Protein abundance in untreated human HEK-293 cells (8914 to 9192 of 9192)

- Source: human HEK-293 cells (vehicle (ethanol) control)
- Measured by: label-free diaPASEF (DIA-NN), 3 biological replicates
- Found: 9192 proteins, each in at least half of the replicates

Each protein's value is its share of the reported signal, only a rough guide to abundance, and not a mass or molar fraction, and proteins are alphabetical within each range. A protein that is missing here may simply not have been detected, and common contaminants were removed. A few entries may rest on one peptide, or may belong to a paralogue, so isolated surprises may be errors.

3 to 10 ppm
- ABTB2 [Q8N961]
- ALX4 [Q9H161]
- ANOS1 [P23352]
- ASXL1 [Q8IXJ9]
- ATP8B2 [P98198]
- C1orf53 [Q5VUE5]
- CENATAC [Q86UT8]
- CEP57L1 [Q8IYX8]
- CHFR [Q96EP1]
- CHTF8 [P0CG13]
- CREBZF [Q9NS37]
- CYREN [Q9BWK5]
- DUS4L [O95620]
- ENTPD5 [O75356]
- FAM184A [Q8NB25]
- FKBP1B [P68106]
- GFOD2 [Q3B7J2]
- HOXB4 [P17483]
- IGFBP7 [Q16270]
- IYD [Q6PHW0]
- KCNQ5 [Q9NR82]
- KRBOX4 [Q5JUW0]
- LHFPL2 [Q6ZUX7]
- MAP3K3 [Q99759]
- MAPKBP1 [O60336]
- MR1 [Q95460]
- MROH1 [Q8NDA8]
- MYNN [Q9NPC7]
- N4BP2L2 [Q92802]
- NAT8L [Q8N9F0]
- NDRG4 [Q9ULP0]
- OGFOD2 [Q6N063]
- PHLDB3 [Q6NSJ2]
- PLAT [P00750]
- PROS1 [P07225]
- RBCK1 [Q9BYM8]
- RBM38 [Q9H0Z9]
- RNF8 [O76064]
- SFI1 [A8K8P3]
- SNX29 [Q8TEQ0]
- SOWAHA [Q2M3V2]
- SOX13 [Q9UN79]
- SP110 [Q9HB58]
- SP4 [Q02446]
- TATDN2 [Q93075]
- TFE3 [P19532]
- TGFBR3 [Q03167]
- TMEM171 [Q8WVE6]
- TRMT12 [Q53H54]
- TTLL5 [Q6EMB2]
- USP6NL [Q92738]
- ZNF226 [Q9NYT6]
- ZNF426 [Q9BUY5]
- ZNF45 [Q02386]
- ZNF518B [Q9C0D4]
- ZNF608 [Q9ULD9]
- ZNF654 [Q8IZM8]
- ZNF7 [P17097]
- ZSCAN5A [Q9BUG6]

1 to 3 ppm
- ADGRA3 [Q8IWK6]
- ADGRV1 [Q8WXG9]
- ADIPOR1 [Q96A54]
- ADPRH [P54922]
- AGMAT [Q9BSE5]
- ALPK1 [Q96QP1]
- AMN1 [Q8IY45]
- AP3B2 [Q13367]
- AREL1 [O15033]
- ARL16 [Q0P5N6]
- ARMC7 [Q9H6L4]
- ARMCX4 [Q5H9R4]
- ATN1 [P54259]
- ATP1B2 [P14415]
- ATP9B [O43861]
- BNIP3L [O60238]
- C1QL1 [O75973]
- C22orf39 [Q6P5X5]
- C2CD3 [Q4AC94]
- C2CD4C [Q8TF44]
- C2orf42 [Q9NWW7]
- CAMKV [Q8NCB2]
- CAPN5 [O15484]
- CCNG1 [P51959]
- CCNJ [Q5T5M9]
- CDK20 [Q8IZL9]
- CEBPB [P17676]
- CFAP418 [Q96NL8]
- CGRRF1 [Q99675]
- CITED1 [Q99966]
- CNIH1 [O95406]
- CNTNAP3B/CNTNAP3 [Q96NU0]
- COL1A1 [P02452]
- COQ2 [Q96H96]
- CTC1 [Q2NKJ3]
- CTXN1 [P60606]
- DAZAP2 [Q15038]
- DUSP1 [P28562]
- DYNC1I1 [O14576]
- DYRK2 [Q92630]
- E2F8 [A0AVK6]
- ECHDC3 [Q96DC8]
- ELMOD1 [Q8N336]
- EMILIN2 [Q9BXX0]
- EPB41L4B [Q9H329]
- EPHA3 [P29320]
- ERRFI1 [Q9UJM3]
- EXT1 [Q16394]
- EYA1 [Q99502]
- FAAP20 [Q6NZ36]
- FAM151B [Q6UXP7]
- FAM219B [Q5XKK7]
- FAM53B [Q14153]
- FBXL4 [Q9UKA2]
- FBXO10 [Q9UK96]
- FBXW7 [Q969H0]
- FIGN [Q5HY92]
- FOXA1 [P55317]
- FRS2 [Q8WU20]
- FZD3 [Q9NPG1]
- GPR161 [Q8N6U8]
- GRK5 [P34947]
- HAPLN3 [Q96S86]
- HAPSTR1 [Q14CZ0]
- HEMK1 [Q9Y5R4]
- HLA-F [P30511]
- HOXB7 [P09629]
- HOXC8 [P31273]
- HOXD4 [P09016]
- HTD2 [P86397]
- HTRA1 [Q92743]
- IDS [P22304]
- IFNAR1 [P17181]
- INSIG1 [O15503]
- IP6K2 [Q9UHH9]
- IQCE [Q6IPM2]
- IRF4 [Q15306]
- ISG15 [P05161]
- JAG2 [Q9Y219]
- JAKMIP2 [Q96AA8]
- KAT2B [Q92831]
- KCTD21 [Q4G0X4]
- KIF24 [Q5T7B8]
- KLF4 [O43474]
- KLF5 [Q13887]
- LAMA3 [Q16787]
- LMF1 [Q96S06]
- LPIN3 [Q9BQK8]
- LRRC8B [Q6P9F7]
- LTBR [P36941]
- MACROD2 [A1Z1Q3]
- MAFG [O15525]
- MAP4K2 [Q12851]
- MBLAC1 [A4D2B0]
- MDFIC [Q9P1T7]
- MFSD6 [Q6ZSS7]
- MFSD9 [Q8NBP5]
- MICALL2 [Q8IY33]
- MMP24OS [A0A0U1RRL7]
- MTMR7 [Q9Y216]
- MUSK [O15146]
- MYO5B [Q9ULV0]
- NAPB [Q9H115]
- NAPEPLD [Q6IQ20]
- NFIL3 [Q16649]
- NICOL1 [Q5BLP8]
- NID2 [Q14112]
- NKX6-1 [P78426]
- NPDC1 [Q9NQX5]
- NPTX2 [P47972]
- NRP2 [O60462]
- NTN1 [O95631]
- OAZ1 [P54368]
- OSBPL7 [Q9BZF2]
- OSMR [Q99650]
- OTX1 [P32242]
- PACRGL [Q8N7B6]
- PADI2 [Q9Y2J8]
- PALB2 [Q86YC2]
- PFKFB4 [Q16877]
- PGPEP1 [Q9NXJ5]
- PGR [P06401]
- PIGP [P57054]
- PIK3CD [O00329]
- PLA2G6 [O60733]
- PLEKHO1 [Q53GL0]
- POLH [Q9Y253]
- POLQ [O75417]
- PPDPF [Q9H3Y8]
- PREX2 [Q70Z35]
- PRICKLE1 [Q96MT3]
- PRMT2 [P55345]
- PRPF40B [Q6NWY9]
- PRRX2 [Q99811]
- PTCH1 [Q13635]
- PYURF [Q96I23]
- RAB3IL1 [Q8TBN0]
- RASEF [Q8IZ41]
- RBBP8 [Q99708]
- RCBTB2 [O95199]
- RECK [O95980]
- RESF1 [Q9HCM1]
- RFESD [Q8TAC1]
- RGPD1/RGPD2 [P0DJD0]
- RGPD8 [O14715]
- RNF122 [Q9H9V4]
- RNF130 [Q86XS8]
- RNFT1 [Q5M7Z0]
- ROBO4 [Q8WZ75]
- S100A9 [P06702]
- SDHAF1 [A6NFY7]
- SEMA4D [Q92854]
- SETD5 [Q9C0A6]
- SLC16A2 [P36021]
- SLC25A23 [Q9BV35]
- SLC26A11 [Q86WA9]
- SLC39A3 [Q9BRY0]
- SLC8A1 [P32418]
- SLC9A7 [Q96T83]
- SLCO3A1 [Q9UIG8]
- SMAGP [Q0VAQ4]
- SPATA33 [Q96N06]
- ST6GALNAC4 [Q9H4F1]
- TAF4B [Q92750]
- TC2N [Q8N9U0]
- TCAF2 [A6NFQ2]
- TCTN1 [Q2MV58]
- TIAM2 [Q8IVF5]
- TLNRD1 [Q9H1K6]
- TMTC4 [Q5T4D3]
- TNFAIP8L3 [Q5GJ75]
- TNFRSF1A [P19438]
- TNK1 [Q13470]
- TRAF3IP2 [O43734]
- TRIM44 [Q96DX7]
- TSPAN10 [Q9H1Z9]
- TSPAN9 [O75954]
- TXNDC11 [Q6PKC3]
- UBOX5 [O94941]
- VASH1 [Q7L8A9]
- VCAN [P13611]
- VWA1 [Q6PCB0]
- WIPI1 [Q5MNZ9]
- XIRP2 [A4UGR9]
- ZBTB17 [Q13105]
- ZC3H12A [Q5D1E8]
- ZC3H6 [P61129]
- ZCCHC24 [Q8N2G6]
- ZDHHC24 [Q6UX98]
- ZMYM5 [Q9UJ78]
- ZNF239 [Q16600]
- ZNF286A [Q9HBT8]
- ZNF35 [P13682]
- ZNF354B [Q96LW1]
- ZNF367 [Q7RTV3]
- ZNF397 [Q8NF99]
- ZNF468 [Q5VIY5]
- ZNF551 [Q7Z340]
- ZNF561 [Q8N587]
- ZNF682 [O95780]
- ZNF708 [P17019]
- ZNF823 [P16415]
- ZNF850 [A8MQ14]
- ZNF888 [P0CJ79]
- ZSCAN18 [Q8TBC5]

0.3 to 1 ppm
- AGAP2 [Q99490]
- ANGPTL2 [Q9UKU9]
- DYRK1B [Q9Y463]
- LCORL [Q8N3X6]
- LIN7B [Q9HAP6]
- LRP10 [Q7Z4F1]
- LRRC34 [Q8IZ02]
- PDZRN3 [Q9UPQ7]
- SIRPA [P78324]
- SOX3 [P41225]
- SWI5 [Q1ZZU3]
- VWA3B [Q502W6]
- WFDC2 [Q14508]
- ZNF407 [Q9C0G0]

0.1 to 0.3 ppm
- TNKS2 [Q9H2K2]